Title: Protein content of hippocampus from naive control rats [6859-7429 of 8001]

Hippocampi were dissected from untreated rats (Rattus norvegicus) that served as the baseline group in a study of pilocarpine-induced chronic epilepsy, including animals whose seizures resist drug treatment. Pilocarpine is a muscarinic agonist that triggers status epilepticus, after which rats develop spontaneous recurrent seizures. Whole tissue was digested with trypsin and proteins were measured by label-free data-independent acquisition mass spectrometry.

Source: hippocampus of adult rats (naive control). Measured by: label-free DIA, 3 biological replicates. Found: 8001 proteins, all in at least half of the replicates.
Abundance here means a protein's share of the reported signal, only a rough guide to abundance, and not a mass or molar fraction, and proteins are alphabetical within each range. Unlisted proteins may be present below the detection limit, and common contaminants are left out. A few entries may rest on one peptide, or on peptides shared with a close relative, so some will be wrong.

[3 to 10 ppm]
Aass_predicted (Alpha-aminoadipic semialdehyde synthase, mitochondrial); Abcc8 (ATP-binding cassette sub-family C member 8); Abcd1 (ATP-binding cassette sub-family D member 1); Abcg2 (Broad substrate specificity ATP-binding cassette transporter ABCG2); Abi3 (ABI gene family member 3); Acod1 (Cis-aconitate decarboxylase); Actr8 (Actin-related protein 8); Acvr1 (Activin receptor type-1); Ada (Adenosine deaminase); Adh1 (Alcohol dehydrogenase 1); Adm (Pro-adrenomedullin); Adprm (Manganese-dependent ADP-ribose/CDP-alcohol diphosphatase); Aff4 (ALF transcription elongation factor 4); Agbl4; Ahctf1 (AT hook containing transcription factor 1); Ahdc1 (AT hook, DNA binding motif, containing 1 (Predicted)); Ahsa2 (Activator of HSP90 ATPase homolog 2); Ak6 (Adenylate kinase isoenzyme 6); Akain1 (A-kinase anchor inhibitor 1); Akap11 (A-kinase anchoring protein 11); Akap8 (A-kinase anchor protein 8); Akap9; Alg6 (Dolichyl pyrophosphate Man9GlcNAc2 alpha-1,3-glucosyltransferase); Alkbh8 (AlkB homolog 8, tRNA methyltransferase); Alms1 (ALMS1, centrosome and basal body associated protein); Amd1 (S-adenosylmethionine decarboxylase proenzyme); Ankle2 (Ankyrin repeat and LEM domain-containing protein 2); Ankrd24 (Ankyrin repeat domain 24); Ankrd52.
Ap4e1 (AP-4 complex subunit epsilon); Ap5z1 (Adaptor related protein complex 5 subunit zeta 1); Arel1 (Apoptosis-resistant E3 ubiquitin protein ligase 1); Arg2 (Arginase-2, mitochondrial); Arhgap10 (Rho GTPase-activating protein 10); Arhgap17 (Rho GTPase-activating protein 17); Arhgef26 (Rho guanine nucleotide exchange factor 26); Arhgef4 (Rho guanine nucleotide exchange factor 4); Arid2 (AT-rich interactive domain-containing protein 2); Arl6ip1; Arnt2 (Aryl hydrocarbon receptor nuclear translocator 2); Arsl (Steryl-sulfatase); Ascc1 (Activating signal cointegrator 1 complex subunit 1); Aspn (Asporin); Atp11a (Phospholipid-transporting ATPase); Atp12a (Potassium-transporting ATPase alpha chain 2); Atp5mc1/Atp5mc2/Atp5mc3 (ATP synthase F(0) complex subunit C1, mitochondrial); Atp6v0a2; Azi2 (5-azacytidine-induced protein 2); B3galnt1 (UDP-GalNAc:beta-1,3-N-acetylgalactosaminyltransferase 1); B4galnt1 (Beta-1,4 N-acetylgalactosaminyltransferase 1); B9d1 (B9 domain-containing protein 1); B9d2 (B9 domain-containing protein 2); Baiap3 (BAI1-associated protein 3); Bak1 (Bcl-2 homologous antagonist/killer); Bcar3 (Breast cancer anti-estrogen resistance protein 3 homolog); Bin3 (Bridging integrator 3); Bloc1s3 (Biogenesis of lysosome-related organelles complex 1 subunit 3); Bmp2k (BMP-2 inducible kinase).
Bod1l1 (Biorientation of chromosomes in cell division 1-like 1); Bptf (Bromodomain PHD finger transcription factor); Brap (BRCA1-associated protein); Brd7 (Bromodomain containing 7); Brix1 (Ribosome biogenesis protein BRX1 homolog); Btaf1 (B-TFIID TATA-box binding protein associated factor 1); Btbd10 (BTB domain containing 10); C9h2orf72 (Similar to human chromosome 2 open reading frame 72); Cacul1 (CDK2-associated and cullin domain-containing protein 1); Calhm2 (Calcium homeostasis modulator protein 2); Camta2 (Calmodulin binding transcription activator 2); Cand2 (Cullin-associated NEDD8-dissociated protein 2); Carnmt1 (Carnosine N-methyltransferase); Casp9 (Caspase-9); Cbfb (Core-binding factor subunit beta); Cbln2 (Cerebellin-2); Cbr1l1 (Carbonyl reductase (NADPH)); Ccdc181 (Coiled-coil domain-containing protein 181); Ccn2 (CCN family member 2); Ccnt1 (Cyclin T1 (Predicted)); Cd274 (Programmed cell death 1 ligand 1); Cd93 (Complement component C1q receptor); Cdc42ep5 (CDC42 effector protein (Rho GTPase binding) 5 (Predicted)); Cdk12 (Cyclin-dependent kinase 12); Cdk19 (cyclin-dependent kinase); Cdk5rap1 (Mitochondrial tRNA methylthiotransferase CDK5RAP1); Cdkl2 (Cyclin-dependent kinase-like 2); Cdkn2d (Cyclin-dependent kinase 4 inhibitor D); Cep104 (Centrosomal protein of 104 kDa).
Cep41; Cep43 (Centrosomal protein 43); Cfap410; Chadl (Chondroadherin-like protein); Chd2 (Chromodomain helicase DNA binding protein 2); Chn2 (Beta-chimaerin); Chrac1 (Chromatin accessibility complex protein 1); Clmp (CXADR-like membrane protein); Cln8 (Protein CLN8); Clp1 (Polyribonucleotide 5'-hydroxyl-kinase Clp1); Cnbd2 (Cyclic nucleotide binding domain containing 2); Col14a1 (Collagen alpha-1(XIV) chain); Colec12 (Collectin-12); Colgalt1 (procollagen galactosyltransferase); Cradd (CASP2 and RIPK1 domain containing adaptor with death domain); Crh (Corticoliberin); Crls1 (Cardiolipin synthase (CMP-forming)); Csmd3 (CUB and sushi domain-containing protein 3); Csrp3 (Cysteine and glycine-rich protein 3); Ctc1 (CST complex subunit CTC1); Ctdnep1 (CTD nuclear envelope phosphatase 1); Ctsc (Dipeptidyl peptidase 1); Cttnbp2nl (CTTNBP2 N-terminal like (Predicted), isoform CRA_a); Cyb561 (Transmembrane ascorbate-dependent reductase CYB561); Cyb5r4 (Cytochrome b5 reductase 4); Cyp2j3 (Cytochrome P450 2J3); Dbndd1 (Dysbindin domain-containing protein 1); Dcaf1 (DDB1 and CUL4 associated factor 1); Dcbld2 (Discoidin, CUB and LCCL domain-containing protein 2).
Dchs1 (Protocadherin-16); Dcp2 (m7GpppN-mRNA hydrolase); Ddx47 (RNA helicase); Ddx56 (Probable ATP-dependent RNA helicase DDX56); Dhcr24 (Delta(24)-sterol reductase); Dhx38 (Pre-mRNA-splicing factor ATP-dependent RNA helicase PRP16); Dimt1 (rRNA adenine N(6)-methyltransferase); Dixdc1 (Dixin); Dmac1 (RCG55214, isoform CRA_b); Dnaaf10 (Dynein axonemal assembly factor 10); Dnaaf5 (Dynein axonemal assembly factor 5); Dnase2 (Deoxyribonuclease-2-alpha); Dock2 (Dedicator of cytokinesis 2); Dok1 (Docking protein 1); Dop1a (DOP1 leucine zipper like protein A); Dpf1 (Zinc finger protein neuro-d4); Dph2 (2-(3-amino-3-carboxypropyl)histidine synthase subunit 2); Dph6 (Diphthine--ammonia ligase); Dtd2 (D-aminoacyl-tRNA deacylase 2); Dtx3l (E3 ubiquitin-protein ligase); Dusp14; Dusp19 (Dual specificity protein phosphatase 19); Dyrk1b (dual-specificity kinase); Ednrb (Endothelin receptor type B); Eeig2 (EEIG family member 2); Eif4e2; Elac1 (Zinc phosphodiesterase ELAC protein 1); Eloa (Elongin-A); Eml3 (Echinoderm microtubule-associated protein-like 3).
Emp3 (Epithelial membrane protein 3); Enho (RGD1565232 (Predicted)); Enpp1 (Ectonucleotide pyrophosphatase/phosphodiesterase family member 1); Enpp2 (Autotaxin); ENSRNOG00000063112 (UDP-glucose glycoprotein glucosyltransferase 2); ENSRNOG00000065855 (Ig-like domain-containing protein); ENSRNOG00000067897 (Ig-like domain-containing protein); Eogt (EGF domain-specific O-linked N-acetylglucosamine transferase); Ephb1 (Ephrin type-B receptor 1); Eps8l2 (Epidermal growth factor receptor kinase substrate 8-like protein 2); Erbb3 (Receptor tyrosine-protein kinase erbB-3); Ercc2 (DNA 5'-3' helicase); Ercc3 (General transcription and DNA repair factor IIH helicase/translocase subunit XPB); Eri1 (3'-5' exoribonuclease 1); Exosc2 (Exosome complex component RRP4); Ext2 (Exostosin glycosyltransferase 2); F11r (Junctional adhesion molecule A); Fadd (FAS-associated death domain protein); Fam174a (Membrane protein FAM174A); Farp2 (FERM, ARHGEF and pleckstrin domain-containing protein 2); Faxc (Failed axon connections homolog); Fbxo38 (F-box protein 38); Fbxw17 (RCG44077); Fbxw2 (F-box/WD repeat-containing protein 2); Fcgrt (IgG receptor FcRn large subunit p51); Fcn2 (Ficolin-2); Fgfr1 (Fibroblast growth factor receptor 1); Fgfr2 (Fibroblast growth factor receptor); Fggy (FGGY carbohydrate kinase domain containing).
Fhl3 (Four and a half LIM domains protein 3); Fip1l1 (Pre-mRNA 3'-end-processing factor FIP1); Flvcr1 (Choline/ethanolamine transporter FLVCR1); Fndc5 (Fibronectin type III domain-containing protein 5); Fra10ac1 (Protein FRA10AC1 homolog); Frmd5 (FERM domain containing 5); Frmd6 (FERM domain-containing protein 6); Gabpa (GA-binding protein alpha chain); Galnt1 (Polypeptide N-acetylgalactosaminyltransferase 1); Galnt9 (Polypeptide N-acetylgalactosaminyltransferase); Gas2 (Similar to growth arrest-specific protein 2-mouse (Predicted), isoform CRA_b); Gbp2 (Guanylate-binding protein 2); Gchfr (GTP cyclohydrolase 1 feedback regulatory protein); Gemin6 (Gem-associated protein 6); Ghdc (GH3 domain containing); Gipc2 (PDZ domain-containing protein GIPC2); Gmfg (Glia maturation factor gamma); Gnl3l; Gpalpp1 (GPALPP motifs-containing protein 1); Gpat3 (Glycerol-3-phosphate acyltransferase 3); Gpnmb (Transmembrane glycoprotein NMB); Gpr165 (Similar to G protein-coupled receptor 83 (Predicted), isoform CRA_a); Gpr17 (Uracil nucleotide/cysteinyl leukotriene receptor); Gpr89b (G protein-coupled receptor 89B); Gpx3 (Glutathione peroxidase 3); Gtf2a1 (Transcription initiation factor IIA subunit 1); Gtf3c3 (General transcription factor IIIC subunit 3); Gtpbp4 (GTP-binding protein 4); Heca (Headcase homolog (Drosophila) (Predicted)).
Hpf1 (Histone PARylation factor 1); Hpgd (15-hydroxyprostaglandin dehydrogenase [NAD(+)]); Hrg (Histidine-rich glycoprotein); Htr1b (5-hydroxytryptamine receptor 1B); Ift122 (Intraflagellar transport protein 122 homolog); Ift140 (Intraflagellar transport protein 140 homolog); Ift43 (Similar to 1700019E19Rik protein (Predicted), isoform CRA_a); Ift46 (Intraflagellar transport protein 46 homolog); Ift56 (Intraflagellar transport protein 56); Impa2 (Inositol monophosphatase 2); Inip (SOSS complex subunit C); Insyn2a (Inhibitory synaptic factor 2A); Ints13 (Integrator complex subunit 13); Ints5 (Similar to RIKEN cDNA 1110055N21 (Predicted)); Isy1 (Pre-mRNA-splicing factor ISY1 homolog); Itfg2 (Integrin alpha FG-GAP repeat containing 2); Itga3 (Integrin alpha-3); Itgb1bp1 (Integrin beta-1-binding protein 1); Itgb3 (Integrin beta-3); Itih1 (Inter-alpha-trypsin inhibitor heavy chain H1); Itpr2 (Inositol 1,4,5-trisphosphate-gated calcium channel ITPR2); Itprid2 (ITPR interacting domain containing 2); Josd1 (Josephin-1); Kbtbd4 (Kelch repeat and BTB domain containing 4); Kbtbd7 (Kelch repeat and BTB domain containing 7); Kcnmb4 (Calcium-activated potassium channel subunit beta-4); Kcnn2 (Small conductance calcium-activated potassium channel protein 2); Kctd1 (BTB/POZ domain-containing protein KCTD1); Kctd17 (Potassium channel tetramerization domain containing 17).
Kctd2 (Potassium channel tetramerization domain containing 2); Kctd5 (BTB/POZ domain-containing protein KCTD5); Klf13 (Similar to BTEB3 protein (Predicted), isoform CRA_c); Klhdc2 (Kelch domain-containing protein 2); Klhl2 (Kelch-like protein 2); Kmt2d (Histone-lysine N-methyltransferase 2D); Kpna2 (Importin subunit alpha); Kpna5 (Importin subunit alpha-6); Las1l (LAS1-like, ribosome biogenesis factor); Lgals3bp (Galectin-3-binding protein); Lig4 (DNA ligase); Lingo3 (RCG29452); Lmf1 (Lipase maturation factor); LOC103692025 (Uncharacterized LOC103692025); LOC497975 (Zinc finger HIT domain-containing protein 3); Lrch1 (Leucine rich repeats and calponin homology domain containing 1); Lrch3 (Leucine rich repeats and calponin homology domain containing 3); Lrig1 (Leucine-rich repeats and immunoglobulin-like domains 1 (Predicted), isoform CRA_b); Lrp4 (Low-density lipoprotein receptor-related protein 4); Lrrc1 (Leucine-rich repeat-containing protein 1); Lrrc24 (Leucine-rich repeat-containing protein 24); Lrtm2 (RCG29987); Lsp1 (Lymphocyte specific 1, isoform CRA_a); Maf1 (Repressor of RNA polymerase III transcription MAF1 homolog); Magt1 (Dolichyl-diphosphooligosaccharide--protein glycosyltransferase subunit MAGT1); Map3k13 (mitogen-activated protein kinase kinase kinase); Map3k9 (Mitogen-activated protein kinase kinase kinase); Mapda (Adenosine deaminase-like); Mapk11 (mitogen-activated protein kinase).
Mapkap1 (Target of rapamycin complex 2 subunit MAPKAP1); Mapkapk3 (MAP kinase-activated protein kinase 3); Masp1 (Mannan-binding lectin serine protease 1); Max (Protein max); Mbd2; Mcoln1 (Mucolipin TRP cation channel 1); Mcur1 (Uncharacterized protein RGD1307673_predicted); Mdm1 (Nuclear protein MDM1); Med11 (Mediator of RNA polymerase II transcription subunit 11); Med14 (Mediator of RNA polymerase II transcription subunit 14); Med17 (Mediator of RNA polymerase II transcription subunit 17); Med18 (Mediator of RNA polymerase II transcription subunit 18); Med28 (Mediator of RNA polymerase II transcription subunit 28); Med30 (Mediator of RNA polymerase II transcription subunit 30); Metap1d (Methionine aminopeptidase); Mettl5 (Methyltransferase-like protein 5); Mettl9 (RCG40020, isoform CRA_b); Mgarp (RCG50000, isoform CRA_c); Mgat2 (Alpha-1,6-mannosyl-glycoprotein 2-beta-N-acetylglucosaminyltransferase); MGC116327 (non-specific serine/threonine protein kinase); Mid1 (E3 ubiquitin-protein ligase Midline-1); Mid2 (RING-type E3 ubiquitin transferase); Morf4l2 (Mortality factor 4-like protein 2); Mospd1 (Motile sperm domain-containing protein 1); Mospd2 (Motile sperm domain-containing protein 2); Mospd3 (Motile sperm domain-containing protein 3); Mrpl20 (Large ribosomal subunit protein bL20m); Mrpl54 (Large ribosomal subunit protein mL54); Mrps18a (Mitochondrial ribosomal protein S18A, isoform CRA_b).
Mrtfa (Myocardin related transcription factor A); Mrto4 (Ribosome assembly factor mrt4); Msh6 (DNA mismatch repair protein); Mtcl2 (Microtubule crosslinking factor 2); Mto1 (5-taurinomethyluridine-[tRNA] synthase subunit MTO1, mitochondrial); Mtrr (Methionine synthase reductase); Myd88 (Myeloid differentiation primary response protein MyD88); Myl2 (Myosin regulatory light chain 2, ventricular/cardiac muscle isoform); Myo1f (Myosin IF (Predicted)); Nab2 (Ngfi-A binding protein 2); Nacc2 (Nucleus accumbens-associated protein 2); Nadk (NAD kinase); Nckap1l (NCK associated protein 1 like); Ndc1 (Nucleoporin NDC1); Nelfcd (Negative elongation factor complex member C/D); Nelfe (Negative elongation factor E); Neu4 (Sialidase-4); Neurl1 (E3 ubiquitin-protein ligase NEURL1); Nexn (Nexilin); Nfkb1 (Nuclear factor NF-kappa-B p105 subunit); Nfyb (Nuclear transcription factor Y subunit beta); Ngb (Neuroglobin); Niban1 (Protein Niban 1); Nkap (NF-kappa-B-activating protein); Nmd3 (60S ribosomal export protein NMD3); Nmi (N-myc (and STAT) interactor); Nmnat1 (Nicotinamide-nucleotide adenylyltransferase); Nmnat2 (Nicotinamide/nicotinic acid mononucleotide adenylyltransferase 2); Nol4 (Nucleolar protein 4 (Predicted), isoform CRA_b).
Nop10; Nprl2 (Tumor suppressor candidate 4, isoform CRA_a); Nsun4 (5-cytosine rRNA methyltransferase NSUN4); Nuak1 (non-specific serine/threonine protein kinase); Nudt1 (Oxidized purine nucleoside triphosphate hydrolase); Nudt12 (NAD-capped RNA hydrolase NUDT12); Nxf1 (Nuclear RNA export factor 1); Ocm (Oncomodulin); Ogfod2 (Similar to RIKEN cDNA 5730405M13 (Predicted)); Orc4 (Origin recognition complex subunit 4); Osbpl7 (Oxysterol-binding protein); Otub2 (ubiquitinyl hydrolase 1); Pafah2 (Platelet-activating factor acetylhydrolase 2, cytoplasmic); Pank1 (pantothenate kinase); Panx1 (Pannexin-1); Paqr7 (Progestin and adipoQ receptor family member 7); Parp9 (Parp9 protein); Pawr (PRKC apoptosis WT1 regulator protein); Paxbp1 (PAX3 and PAX7 binding protein 1); Pcdhga10 (RCG49295, isoform CRA_ab); Pcmtd2 (Protein-L-isoaspartate (D-aspartate) O-methyltransferase domain containing 2 (Predicted), isoform CRA_b); Pdcd11 (Programmed cell death 11); Pde5a (cGMP-specific 3',5'-cyclic phosphodiesterase); Pde7a (High affinity 3',5'-cyclic-AMP phosphodiesterase 7A); Pdzd2 (PDZ domain-containing protein 2); Pdzrn3 (E3 ubiquitin-protein ligase PDZRN3); Peg3 (Paternally-expressed gene 3 protein); Pex10 (Peroxisome biogenesis factor 10); Pfkfb4 (6-phosphofructo-2-kinase/fructose-2,6-bisphosphatase 4).
Pgghg (Protein-glucosylgalactosylhydroxylysine glucosidase); Phip; Phyhd1 (Phytanoyl-CoA dioxygenase domain-containing protein 1); Pik3cb (Phosphatidylinositol 4,5-bisphosphate 3-kinase catalytic subunit beta isoform); Pink1 (Serine/threonine-protein kinase PINK1, mitochondrial); Pkn2 (Serine/threonine-protein kinase N2); Pknox2 (PBX/knotted 1 homeobox 2); Pla2g7 (Platelet-activating factor acetylhydrolase); Pld4 (spleen exonuclease); Plek (Pleckstrin); Plp2 (Proteolipid protein 2); Plxdc1 (ADP-ribosylation factor-like 12 (Predicted)); Pm20d2 (Xaa-Arg dipeptidase); Pnpla7 (Patatin-like phospholipase domain-containing protein 7); Pold2 (DNA polymerase delta subunit 2); Polr3e (RNA polymerase III subunit E); Pomk (Protein O-mannose kinase); Pou6f1 (POU domain protein); Ppp1r18 (Similar to 2310014H01Rik protein (Predicted)); Ppp2r5c (Serine/threonine-protein phosphatase 2A 56 kDa regulatory subunit); Ppp4r1 (Serine/threonine-protein phosphatase 4 regulatory subunit 1); Ppp4r2 (Protein phosphatase 4, regulatory subunit 2 (Predicted)); Ppwd1 (peptidylprolyl isomerase); Prmt9 (Protein arginine methyltransferase 9); Prorp (Mitochondrial ribonuclease P catalytic subunit); Prorsd1 (PrdX deacylase domain-containing protein 1); Prpf39 (Pre-mRNA processing factor 39); Psrc1 (Proline/serine-rich coiled-coil protein 1); Ptgs1 (Prostaglandin G/H synthase 1).
Pycard (Apoptosis-associated speck-like protein containing a CARD); Qpctl (glutaminyl-peptide cyclotransferase); Rabepk (Rab9 effector protein with kelch motifs); Radil (Rap associating with DIL domain); Ralgdsl1 (Ral guanine nucleotide dissociation stimulator like 1); Rassf2 (Ras association domain-containing protein 2); Rbp4 (Retinol-binding protein 4); Rc3h1 (RING-type E3 ubiquitin transferase); Rc3h2 (RING-type E3 ubiquitin transferase); rCG_23431 (RCG23431); rCG_34365 (RCG34365); rCG_57979 (RCG57979); Rcn3 (Reticulocalbin-3); Rdh16 (Retinol dehydrogenase 16); Reep3 (Receptor accessory protein 3); Rell1 (RELT-like 1); RGD1310159_predicted (Similar to acetyl-coA dehydrogenase-related (111.6 kD) (5G231) (Predicted)); Rgs3 (Regulator of G-protein signaling 3); Rgs9 (Regulator of G-protein signaling 9); Rhbdd1 (Rhomboid-related protein 4); Rhbdd3 (Rhomboid domain-containing protein 3); Rhbdf1 (Inactive rhomboid protein 1); Rnaseh2a (Ribonuclease H2 subunit A); Rnd2 (Rho family GTPase 2, isoform CRA_b); Rnf112 (RING finger protein 112); Rnf150 (RING finger protein 150); Rngtt (mRNA-capping enzyme); Rpgr (Retinitis pigmentosa GTPase regulator); Rpia (ribose-5-phosphate isomerase).
Rprd2 (Regulation of nuclear pre-mRNA domain containing 2); Rpusd2 (Pseudouridylate synthase RPUSD2); Rsf1 (RCG40672, isoform CRA_b); Rsrc1 (Serine/Arginine-related protein 53); Rsrc2 (Arginine/serine-rich coiled-coil protein 2); RT1-A (Rt1.aa protein); RT1-A1b (A1b); RT1-CE2 (RT1 class I, CE2); RT1.A1(f) (RT1.A1(F) protein); Rtkn (Rhotekin); Rusc2 (RUN and SH3 domain containing 2); S100a9 (Protein S100-A9); Samd4a (Protein Smaug homolog 1); Sap130 (Sin3A associated protein 130); Sap30bp (SAP30 binding protein); Scaf1 (Splicing factor, arginine/serine-rich 19); Scgb2a2 (Secretoglobin family 2A member 2); Scgn (Secretagogin); Sema5a (Semaphorin-5A); Serhl2 (Similar to serine hydolase like protein, isoforms Serhl-2 (Predicted)); Serpinb1a (Leukocyte elastase inhibitor A); Serpinf1 (Alpha-2 antiplasmin); Sfswap (Splicing factor, suppressor of white-apricot homolog); Sgcz (Sarcoglycan zeta); Sgf29 (SAGA-associated factor 29); Sh3bp5l (SH3 domain-binding protein 5); Shmt1 (Serine hydroxymethyltransferase); Sin3b (SIN3 transcription regulator family member B); Slc15a4 (Solute carrier family 15 member 4).
Slc17a5 (Sialin); Slc25a35 (Solute carrier family 25, member 35); Slc2a5 (Solute carrier family 2, facilitated glucose transporter member 5); Slc2a6 (Solute carrier family 2 (Facilitated glucose transporter), member 6 (Predicted)); Slc35f3 (Solute carrier family 35, member F3); Slc45a1 (Proton-associated sugar transporter A); Slc4a1 (Band 3 anion transport protein); Slc6a13 (Sodium- and chloride-dependent GABA transporter 2); Slc6a8 (Sodium- and chloride-dependent creatine transporter 1); Slco1a4 (Solute carrier organic anion transporter family member 1A4); Slit3 (Slit homolog 3 protein); Smad3 (Mothers against decapentaplegic homolog 3); Smarcd2 (SWI/SNF-related matrix-associated actin-dependent regulator of chromatin subfamily D member 2); Smg5 (Nonsense-mediated mRNA decay factor); Smim7 (Small integral membrane protein 7); Smn1 (Survival motor neuron protein); Smpdl3a (Cyclic GMP-AMP phosphodiesterase SMPDL3A); Smtn (Smoothelin); Sorbs2; Spetex2el7; Spg11 (SPG11 vesicle trafficking associated, spatacsin); Spg21 (Maspardin); Sppl2a (Signal peptide peptidase-like 2A); Spred2 (Sprouty-related, EVH1 domain-containing protein 2); Spry2; Sqle (Squalene monooxygenase); Srxn1 (Sulfiredoxin-1); Ss18l1 (Calcium-responsive transcription coactivator); Ssbp2 (Similar to Single-stranded DNA-binding protein 2 (Sequence-specific single-stranded-DNA-binding protein 2) (Predicted), isoform CRA_a).
Ssx2ip (Afadin- and alpha-actinin-binding protein); St3gal5 (Lactosylceramide alpha-2,3-sialyltransferase); St7 (Suppressor of tumorigenicity 7 protein); Stom (Stomatin); Suco (SUN domain-containing ossification factor); Sult5a1 (Sulfotransferase); Sumf1 (Sulfatase modifying factor 1); Syne2 (Nesprin-2); Syt10 (Synaptotagmin-10); Syt4 (Synaptotagmin-4); Sytl5 (Synaptotagmin-like protein 5); Taf11 (Transcription initiation factor TFIID subunit 11); Taf6 (Transcription initiation factor TFIID subunit 6); Taf9b (Transcription initiation factor TFIID subunit 9B); Taok3 (Serine/threonine-protein kinase TAO3); Tap1 (Antigen peptide transporter 1); Tarbp2 (RISC-loading complex subunit TARBP2); Tax1bp3 (Tax1-binding protein 3); Tbc1d25 (TBC1 domain family member 25); Tbc1d4 (TBC1 domain family, member 4); Tbpl1 (TATA box-binding protein-like 1); Tcf4 (Transcription factor 4); Tcn2 (Transcobalamin-2); Tdg (G/T mismatch-specific thymine DNA glycosylase); Tdp2 (Tyrosyl-DNA phosphodiesterase 2); Terf2 (Telomeric repeat-binding factor); Th (Tyrosine 3-monooxygenase); Thoc5 (THO complex subunit 5 homolog); Thra (Thyroid hormone receptor alpha).
Timp3 (Metalloproteinase inhibitor 3); Tle4 (Transducin-like enhancer protein 4); Tmbim1 (Transmembrane BAX inhibitor motif containing 1); Tmbim6 (Bax inhibitor 1); Tmem132d (Transmembrane protein 132D); Tmem147 (BOS complex subunit TMEM147); Tmem161a (Transmembrane protein 161A); Tmem169 (RCG25033, isoform CRA_a); Tmem184c (Transmembrane protein 184C); Tmem200c (Transmembrane protein 200C); Tmem223 (Transmembrane protein 223); Tmem237 (Transmembrane protein 237); Tmem59l (Transmembrane protein 59-like); Tnxb (Tenascin XB); Tor2a (Prosalusin); Tox2 (TOX high mobility group box family member 2); Tpgs2 (Tubulin polyglutamylase complex subunit 2); Tpt1-ps1; Traf7 (E3 ubiquitin-protein ligase TRAF7); Trak1 (Trafficking kinesin protein 1); Trak2 (Trafficking kinesin-binding protein 2); Trim35 (E3 ubiquitin-protein ligase TRIM35); Trim36 (Tripartite motif-containing 36); Trim37 (E3 ubiquitin-protein ligase TRIM37); Trip10 (Cdc42-interacting protein 4); Trmt13 (tRNA:m(4)X modification enzyme TRM13); Tsen15 (tRNA-splicing endonuclease subunit SEN15); Ttc12 (Tetratricopeptide repeat protein 12); Ttc4 (Tetratricopeptide repeat domain 4).
Ttc8 (Tetratricopeptide repeat protein 8); Tubal3 (Tubulin alpha chain); Tut7 (RNA uridylyltransferase); Twnk (Twinkle mtDNA helicase); Txlng (Taxilin gamma); Uaca (Uveal autoantigen with coiled-coil domains and ankyrin repeats); Ube2q2l (Ubiquitin-conjugating enzyme E2 Q2); Ubr5 (E3 ubiquitin-protein ligase UBR5); Uck2 (Uridine-cytidine kinase 2); Ugt1a7 (UDP-glucuronosyltransferase 1A7); Ugt2b7 (UDP-glucuronosyltransferase 2B7); Unkl (Unk like zinc finger); Uqcc3 (Ubiquinol-cytochrome-c reductase complex assembly factor 3); Uri1 (Protein NNX3); Usf2 (Upstream stimulatory factor 2); Uxs1 (UDP-glucuronic acid decarboxylase 1); Uxt (Protein UXT); Vrk1 (non-specific serine/threonine protein kinase); Vstm2l; Vwa5b2 (RGD1564491 (Predicted)); Wbp1l (WW domain binding protein 1-like); Wdr19; Wdr43 (WD repeat-containing protein 43); Wdsub1 (WD repeat, SAM and U-box domain-containing protein 1); Wtap (Pre-mRNA-splicing regulator WTAP); Wwc3 (WWC family member 3); Xab2 (Pre-mRNA-splicing factor SYF1); Xkr6 (XK-related protein 6); Yeats4 (YEATS domain-containing protein 4).
Yipf6 (Protein YIPF6); Ypel5 (Protein yippee-like); Zbtb11 (Zinc finger and BTB domain-containing protein 11); Zcchc18 (Zinc finger, CCHC domain containing 18); Zdhhc24 (Probable palmitoyltransferase ZDHHC24); Zdhhc8 (Palmitoyltransferase); Zdhhc9 (Palmitoyltransferase); Zfand1 (AN1-type zinc finger protein 1); Zfand6 (AN1-type zinc finger protein 6); Zfp330 (Zinc finger protein 330); Zfp511 (Zinc finger protein 511 (Predicted), isoform CRA_d); Zfp598 (RING-type E3 ubiquitin transferase); Zftraf1 (Zinc finger TRAF-type-containing protein 1); Zfyve27 (Protrudin); Zhx2 (Zinc fingers and homeoboxes protein 2); Zmat4 (RCG43350); Zmym2 (Zinc finger MYM-type containing 2); Zmynd8 (Zinc finger, MYND-type containing 8); Znf148 (Zinc finger protein 148); Znf622 (Cytoplasmic 60S subunit biogenesis factor ZNF622).